RPS14 – Ribosomal protein S14, Chlorocebus sabaeus

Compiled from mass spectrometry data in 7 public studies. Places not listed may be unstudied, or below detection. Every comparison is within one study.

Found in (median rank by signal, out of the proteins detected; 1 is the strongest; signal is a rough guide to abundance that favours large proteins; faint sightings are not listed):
* COS-7 cells | no. 87 of 7900 (1 study)
* Vero E6 cells (Chlorocebus sabaeus with Severe acute respiratory syndrome coronavirus 2) | no. 290 of 2900 (6 studies, 82 to 2400)
* Vero E6 cells | no. 1400 of 5100 (2 studies, 72 to 2700)